Proteome of mouse bone marrow-derived tumor-associated macrophage-like cells [1-315 of 1891]

Bone marrow cells from C57BL/6 mice were grown for six days in medium conditioned by B16F0 melanoma cells engineered to secrete macrophage colony-stimulating factor (M-CSF). This ex vivo system is meant to produce macrophages resembling the immunosuppressive, M2-like tumor-associated macrophages (TAMs) found in tumors.

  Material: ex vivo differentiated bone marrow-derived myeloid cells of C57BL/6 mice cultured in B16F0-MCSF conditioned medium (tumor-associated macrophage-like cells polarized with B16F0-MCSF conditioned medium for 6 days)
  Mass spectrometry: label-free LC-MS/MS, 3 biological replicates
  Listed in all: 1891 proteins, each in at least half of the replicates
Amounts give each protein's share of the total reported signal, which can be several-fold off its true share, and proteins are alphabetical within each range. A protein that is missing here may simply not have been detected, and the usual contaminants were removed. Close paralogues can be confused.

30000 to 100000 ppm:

| Symbol | Protein name |
| --- | --- |
| Vim | Vimentin |

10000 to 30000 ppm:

| Gene name | Name |
| --- | --- |
| Actb | Actin, cytoplasmic 1 |
| Aldoa | Fructose-bisphosphate aldolase A |
| Anxa2 | Annexin A2 |
| Ctsd | Cathepsin D |
| Eef1a1 | Elongation factor 1-alpha 1 |
| Eno1 | Alpha-enolase |
| Gapdh | Glyceraldehyde-3-phosphate dehydrogenase |
| H4c1 | Histone H4 |
| Hsp90b1 | Endoplasmin |
| Hspa5 | Endoplasmic reticulum chaperone BiP |
| Hspa8 | Heat shock cognate 71 kDa protein |
| Lgals3 | Galectin-3 |
| Lyz2 | Lysozyme C-2 |
| Myh9 | Myosin-9 |
| Pgk1 | Phosphoglycerate kinase 1 |
| Prdx1 | Peroxiredoxin-1 |
| Tln1 | Talin-1 |

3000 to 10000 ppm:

| Gene | Description |
| --- | --- |
| Actr3 | Actin-related protein 3 |
| Aldh2 | Aldehyde dehydrogenase, mitochondrial |
| Anxa1 | Annexin A1 |
| Atp5f1a | ATP synthase F(1) complex subunit alpha, mitochondrial |
| Atp5f1b | ATP synthase F(1) complex catalytic subunit beta, mitochondrial |
| Atp6v1a | V-type proton ATPase catalytic subunit A |
| Atp6v1b2 | V-type proton ATPase subunit B, brain isoform |
| Calr | Calreticulin |
| Cap1 | Adenylyl cyclase-associated protein 1 |
| Capg | Macrophage-capping protein |
| Cfl1 | Cofilin-1 |
| Chil3 | Chitinase-like protein 3 |
| Ckb | Creatine kinase B-type |
| Cltc | Clathrin heavy chain 1 |
| Cndp2 | Cytosolic non-specific dipeptidase |
| Coro1a | Coronin-1A |
| Ctsb | Cathepsin B |
| Eef2 | Elongation factor 2 |
| Esd | S-formylglutathione hydrolase |
| Esyt1 | Extended synaptotagmin-1 |
| Flna | Filamin-A |
| Got2 | Aspartate aminotransferase, mitochondrial |
| Gpi | Glucose-6-phosphate isomerase |
| Gsn | Gelsolin |
| H2ac4 | Histone H2A type 1-B |
| Hnrnpa2b1 | Heterogeneous nuclear ribonucleoproteins A2/B1 |
| Hsp90ab1 | Heat shock protein HSP 90-beta |
| Hspd1 | 60 kDa heat shock protein, mitochondrial |
| Lcp1 | Plastin-2 |
| Ldha | L-lactate dehydrogenase A chain |
| Mdh2 | Malate dehydrogenase, mitochondrial |
| Msn | Moesin |
| Myl6 | Myosin light polypeptide 6 |
| P4hb | Protein disulfide-isomerase |
| Pdia3 | Protein disulfide-isomerase A3 |
| Pdia6 | Protein disulfide-isomerase A6 |
| Pfn1 | Profilin-1 |
| Pgam1 | Phosphoglycerate mutase 1 |
| Pgd | 6-phosphogluconate dehydrogenase, decarboxylating |
| Ppia | Peptidyl-prolyl cis-trans isomerase A |
| Prdx5 | Peroxiredoxin-5, mitochondrial |
| Psap | Prosaposin |
| Tagln2 | Transgelin-2 |
| Taldo1 | Transaldolase |
| Tkt | Transketolase |
| Tpi1 | Triosephosphate isomerase |
| Tubb5 | Tubulin beta-5 chain |
| Vcp | Transitional endoplasmic reticulum ATPase |

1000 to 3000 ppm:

| Gene | Protein |
| --- | --- |
| Aco2 | Aconitate hydratase, mitochondrial |
| Actn4 | Alpha-actinin-4 |
| Actr2 | Actin-related protein 2 |
| Akr1a1 | Aldo-keto reductase family 1 member A1 |
| Anpep | Aminopeptidase N |
| Anxa4 | Annexin A4 |
| Anxa5 | Annexin A5 |
| Anxa6 | Annexin A6 |
| Arg1 | Arginase-1 |
| Arhgdia | Rho GDP-dissociation inhibitor 1 |
| Arhgdib | Rho GDP-dissociation inhibitor 2 |
| Arpc1b | Actin-related protein 2/3 complex subunit 1B |
| Arpc2 | Actin-related protein 2/3 complex subunit 2 |
| Arpc5 | Actin-related protein 2/3 complex subunit 5 |
| Atp6v1e1 | V-type proton ATPase subunit E 1 |
| Blvrb | Flavin reductase (NADPH) |
| Canx | Calnexin |
| Capza1 | F-actin-capping protein subunit alpha-1 |
| Cat | Catalase |
| Cd36 | Platelet glycoprotein 4 |
| Cdc42 | Cell division control protein 42 homolog |
| Clic1 | Chloride intracellular channel protein 1 |
| Cs | Citrate synthase, mitochondrial |
| Ctsa | Lysosomal protective protein |
| Ctss | Cathepsin S |
| Cyrib | CYFIP-related Rac1 interactor B |
| Dpysl2 | Dihydropyrimidinase-related protein 2 |
| Dync1h1 | Cytoplasmic dynein 1 heavy chain 1 |
| Eef1g | Elongation factor 1-gamma |
| Eif4a1 | Eukaryotic initiation factor 4A-I |
| Erp29 | Endoplasmic reticulum resident protein 29 |
| G6pdx | Glucose-6-phosphate 1-dehydrogenase X |
| Ganab | Neutral alpha-glucosidase AB |
| Gdi2 | Rab GDP dissociation inhibitor beta |
| Glud1 | Glutamate dehydrogenase 1, mitochondrial |
| Gnai2 | Guanine nucleotide-binding protein G(i) subunit alpha-2 |
| Gpnmb | Transmembrane glycoprotein NMB |
| Gstp1 | Glutathione S-transferase P 1 |
| Gusb | Beta-glucuronidase |
| H3c2 | Histone H3.2 |
| Hexa | Beta-hexosaminidase subunit alpha |
| Hist2h2aa1 | Histone H2A type 2-A |
| Hmox1 | Heme oxygenase 1 |
| Hnrnpa3 | Heterogeneous nuclear ribonucleoprotein A3 |
| Hnrnpab | Heterogeneous nuclear ribonucleoprotein A/B |
| Hnrnpk | Heterogeneous nuclear ribonucleoprotein K |
| Hnrnpm | Heterogeneous nuclear ribonucleoprotein M |
| Hnrnpu | Heterogeneous nuclear ribonucleoprotein U |
| Hsp90aa1 | Heat shock protein HSP 90-alpha |
| Hspa9 | Stress-70 protein, mitochondrial |
| Hspe1 | 10 kDa heat shock protein, mitochondrial |
| Hyou1 | Hypoxia up-regulated protein 1 |
| Idh1 | Isocitrate dehydrogenase [NADP] cytoplasmic |
| Idh2 | Isocitrate dehydrogenase [NADP], mitochondrial |
| Iqgap1 | Ras GTPase-activating-like protein IQGAP1 |
| Itgam | Integrin alpha-M |
| Itgb2 | Integrin beta-2 |
| Lgals1 | Galectin-1 |
| Lipa | Lysosomal acid lipase/cholesteryl ester hydrolase |
| Lmna | Prelamin-A/C |
| Lmnb1 | Lamin-B1 |
| Lrp1 | Prolow-density lipoprotein receptor-related protein 1 |
| Mpeg1 | Macrophage-expressed gene 1 protein |
| Mpo | Myeloperoxidase |
| Mrpl12 | Large ribosomal subunit protein bL12m |
| Ncl | Nucleolin |
| Npm1 | Nucleophosmin |
| Pabpc1 | Polyadenylate-binding protein 1 |
| Pcna | Proliferating cell nuclear antigen |
| Pdcd6ip | Programmed cell death 6-interacting protein |
| Pkm | Pyruvate kinase PKM |
| Plec | Plectin |
| Pnp | Purine nucleoside phosphorylase |
| Por | NADPH--cytochrome P450 reductase |
| Ppib | Peptidyl-prolyl cis-trans isomerase B |
| Ppp2r1a | Serine/threonine-protein phosphatase 2A 65 kDa regulatory subunit A alpha isoform |
| Ptpn6 | Tyrosine-protein phosphatase non-receptor type 6 |
| Rab7a | Ras-related protein Rab-7a |
| Rack1 | Small ribosomal subunit protein RACK1 |
| Ran | GTP-binding nuclear protein Ran |
| Rnh1 | Ribonuclease inhibitor |
| Rpl11 | Large ribosomal subunit protein uL5 |
| Rplp1 | Large ribosomal subunit protein P1 |
| Rpn1 | Dolichyl-diphosphooligosaccharide--protein glycosyltransferase subunit 1 |
| Rps3 | Small ribosomal subunit protein uS3 |
| Rps7 | Small ribosomal subunit protein eS7 |
| Rpsa | Small ribosomal subunit protein uS2 |
| Rtn4 | Reticulon-4 |
| S100a10 | Protein S100-A10 |
| Stom | Stomatin |
| Tcp1 | T-complex protein 1 subunit alpha |
| Tpm3 | Tropomyosin alpha-3 chain |
| Uba1 | Ubiquitin-like modifier-activating enzyme 1 |
| Vat1 | Synaptic vesicle membrane protein VAT-1 homolog |
| Vdac1 | Non-selective voltage-gated ion channel VDAC1 |
| Vdac2 | Non-selective voltage-gated ion channel VDAC2 |
| Wdr1 | WD repeat-containing protein 1 |
| Ywhaz | 14-3-3 protein zeta/delta |

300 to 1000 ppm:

| Symbol | Name |
| --- | --- |
| Aaas | Aladin |
| Acadl | Long-chain specific acyl-CoA dehydrogenase, mitochondrial |
| Acod1 | Cis-aconitate decarboxylase |
| Ak2 | Adenylate kinase 2, mitochondrial |
| Akr1b1 | Aldo-keto reductase family 1 member B1 |
| Aldh9a1 | 4-trimethylaminobutyraldehyde dehydrogenase |
| Anxa3 | Annexin A3 |
| Aprt | Adenine phosphoribosyltransferase |
| Arpc3 | Actin-related protein 2/3 complex subunit 3 |
| Arpc4 | Actin-related protein 2/3 complex subunit 4 |
| Atp1a1 | Sodium/potassium-transporting ATPase subunit alpha-1 |
| Atp5pb | ATP synthase peripheral stalk subunit b, mitochondrial |
| Atp5pd | ATP synthase peripheral stalk subunit d, mitochondrial |
| Atp5po | ATP synthase peripheral stalk subunit OSCP, mitochondrial |
| Atp6v0d1 | V-type proton ATPase subunit d 1 |
| Capza2 | F-actin-capping protein subunit alpha-2 |
| Capzb | F-actin-capping protein subunit beta |
| Cbx3 | Chromobox protein homolog 3 |
| Cct2 | T-complex protein 1 subunit beta |
| Cct3 | T-complex protein 1 subunit gamma |
| Cct4 | T-complex protein 1 subunit delta |
| Cct5 | T-complex protein 1 subunit epsilon |
| Cct6a | T-complex protein 1 subunit zeta |
| Cct8 | T-complex protein 1 subunit theta |
| Cd14 | Monocyte differentiation antigen CD14 |
| Cd44 | CD44 antigen |
| Ckap4 | Cytoskeleton-associated protein 4 |
| Coro1b | Coronin-1B |
| Coro1c | Coronin-1C |
| Cotl1 | Coactosin-like protein |
| Cox4i1 | Cytochrome c oxidase subunit 4 isoform 1, mitochondrial |
| Cox5a | Cytochrome c oxidase subunit 5A, mitochondrial |
| Creg1 | Protein CREG1 |
| Ctsz | Cathepsin Z |
| Cyb5r3 | NADH-cytochrome b5 reductase 3 |
| Cycs | Cytochrome c, somatic |
| Ddost | Dolichyl-diphosphooligosaccharide--protein glycosyltransferase 48 kDa subunit |
| Ddx3x | ATP-dependent RNA helicase DDX3X |
| Ddx5 | Probable ATP-dependent RNA helicase DDX5 |
| Ehd1 | EH domain-containing protein 1 |
| Elmo1 | Engulfment and cell motility protein 1 |
| Etfa | Electron transfer flavoprotein subunit alpha, mitochondrial |
| F13a1 | Coagulation factor XIII A chain |
| Fabp5 | Fatty acid-binding protein 5 |
| Fth1 | Ferritin heavy chain |
| Gda | Guanine deaminase |
| Gm2a | Ganglioside GM2 activator |
| Gstm1 | Glutathione S-transferase Mu 1 |
| Hadha | Trifunctional enzyme subunit alpha, mitochondrial |
| Hcls1 | Hematopoietic lineage cell-specific protein |
| Hexb | Beta-hexosaminidase subunit beta |
| Hk1 | Hexokinase-1 |
| Hk3 | Hexokinase-3 |
| Hnrnpa1 | Heterogeneous nuclear ribonucleoprotein A1 |
| Hnrnpc | Heterogeneous nuclear ribonucleoproteins C1/C2 |
| Hnrnpf | Heterogeneous nuclear ribonucleoprotein F |
| Hnrnpl | Heterogeneous nuclear ribonucleoprotein L |
| Hsd17b10 | 3-hydroxyacyl-CoA dehydrogenase type-2 |
| Hspa4 | Heat shock 70 kDa protein 4 |
| Iars2 | Isoleucine--tRNA ligase, mitochondrial |
| Khsrp | Far upstream element-binding protein 2 |
| Kpnb1 | Importin subunit beta-1 |
| Lamp1 | Lysosome-associated membrane glycoprotein 1 |
| Lamp2 | Lysosome-associated membrane glycoprotein 2 |
| Lasp1 | LIM and SH3 domain protein 1 |
| Lgals3bp | Galectin-3-binding protein |
| Lsp1 | Lymphocyte-specific protein 1 |
| Lta4h | Leukotriene A-4 hydrolase |
| Matr3 | Matrin-3 |
| Mif | Macrophage migration inhibitory factor |
| Msr1 | Macrophage scavenger receptor types I and II |
| Mtco2 | Cytochrome c oxidase subunit 2 |
| Mtpn | Myotrophin |
| Mvp | Major vault protein |
| Nap1l1 | Nucleosome assembly protein 1-like 1 |
| Nceh1 | Neutral cholesterol ester hydrolase 1 |
| Nme1 | Nucleoside diphosphate kinase A |
| Nono | Non-POU domain-containing octamer-binding protein |
| Nup62 | Nuclear pore glycoprotein p62 |
| Oat | Ornithine aminotransferase, mitochondrial |
| Ogdh | 2-oxoglutarate dehydrogenase complex component E1 |
| Padi4 | Protein-arginine deiminase type-4 |
| Pcbp1 | Poly(rC)-binding protein 1 |
| Pck2 | Phosphoenolpyruvate carboxykinase [GTP], mitochondrial |
| Pdia4 | Protein disulfide-isomerase A4 |
| Phb1 | Prohibitin 1 |
| Phb2 | Prohibitin-2 |
| Phgdh | D-3-phosphoglycerate dehydrogenase |
| Pirb | Paired immunoglobulin-like receptor B |
| Prdx2 | Peroxiredoxin-2 |
| Prdx6 | Peroxiredoxin-6 |
| Prrc2c | Protein PRRC2C |
| Psma2 | Proteasome subunit alpha type-2 |
| Psma3 | Proteasome subunit alpha type-3 |
| Psmb1 | Proteasome subunit beta type-1 |
| Psmd2 | 26S proteasome non-ATPase regulatory subunit 2 |
| Ptbp1 | Polypyrimidine tract-binding protein 1 |
| Ptgr1 | Prostaglandin reductase 1 |
| Ptprc | Receptor-type tyrosine-protein phosphatase C |
| Pygl | Glycogen phosphorylase, liver form |
| Rab1a | Ras-related protein Rab-1A |
| Rab2a | Ras-related protein Rab-2A |
| Rab5c | Ras-related protein Rab-5C |
| Rac2 | Ras-related C3 botulinum toxin substrate 2 |
| Rbm3 | RNA-binding protein 3 |
| Rpl12 | Large ribosomal subunit protein uL11 |
| Rpl30 | Large ribosomal subunit protein eL30 |
| Rpl4 | Large ribosomal subunit protein uL4 |
| Rplp0 | Large ribosomal subunit protein uL10 |
| Rplp2 | Large ribosomal subunit protein P2 |
| Rpn2 | Dolichyl-diphosphooligosaccharide--protein glycosyltransferase subunit 2 |
| Rps12 | Small ribosomal subunit protein eS12 |
| Rps14 | Small ribosomal subunit protein uS11 |
| Rps16 | Small ribosomal subunit protein uS9 |
| Rps19 | Small ribosomal subunit protein eS19 |
| Rps2 | Small ribosomal subunit protein uS5 |
| Rps20 | Small ribosomal subunit protein uS10 |
| Rps3a | Small ribosomal subunit protein eS1 |
| Rps4x | Small ribosomal subunit protein eS4 |
| Rrbp1 | Ribosome-binding protein 1 |
| S100a4 | Protein S100-A4 |
| S100a8 | Protein S100-A8 |
| Serpinb1a | Leukocyte elastase inhibitor A |
| Sfpq | Splicing factor, proline- and glutamine-rich |
| Shmt2 | Serine hydroxymethyltransferase, mitochondrial |
| Siglec1 | Sialoadhesin |
| Slc25a3 | Solute carrier family 25 member 3 |
| Snd1 | Staphylococcal nuclease domain-containing protein 1 |
| Snx2 | Sorting nexin-2 |
| Snx5 | Sorting nexin-5 |
| Sod1 | Superoxide dismutase [Cu-Zn] |
| Sod2 | Superoxide dismutase [Mn], mitochondrial |
| Srsf3 | Serine/arginine-rich splicing factor 3 |
| Thbs1 | Thrombospondin-1 |
| Timm44 | Mitochondrial import inner membrane translocase subunit TIM44 |
| Tjp1 | Tight junction protein 1 |
| Tmed10 | Transmembrane emp24 domain-containing protein 10 |
| Tpd52 | Tumor protein D52 |
| Tpm4 | Tropomyosin alpha-4 chain |
| Tpt1 | Translationally-controlled tumor protein |
| Tubb4b | Tubulin beta-4B chain |
| Tubb6 | Tubulin beta-6 chain |
| Uap1l1 | UDP-N-acetylhexosamine pyrophosphorylase-like protein 1 |
| Ubb | Polyubiquitin-B |
| Uggt1 | UDP-glucose:glycoprotein glucosyltransferase 1 |
| Ugt1a7 | UDP-glucuronosyltransferase 1A7 |
| Uqcrc2 | Cytochrome b-c1 complex subunit 2, mitochondrial |
| Ywhab | 14-3-3 protein beta/alpha |
| Ywhae | 14-3-3 protein epsilon |
| Ywhag | 14-3-3 protein gamma |
| Ywhah | 14-3-3 protein eta |

Next to cytoskeletal and glycolytic proteins, the top of the list holds lysosomal and phagocytic proteins typical of macrophages, such as cathepsins D and B, lysozyme C-2, galectin-3 and prosaposin. Chitinase-like protein 3 (Ym1), a marker of alternatively activated mouse macrophages, also ranks high.